TRIP4 (Thyroid hormone receptor interactor 4) in Sus scrofa [A0A5G2RKY6]

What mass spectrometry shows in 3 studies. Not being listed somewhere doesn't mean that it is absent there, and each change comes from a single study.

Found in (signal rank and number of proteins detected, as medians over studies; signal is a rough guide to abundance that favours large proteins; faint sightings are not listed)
pancreatic ductal organoids; #3000 of 8300 (1 study)
anterior pituitary cells; #3200 of 6400 (1 study)
pancreas; #4500 of 6900 (1 study)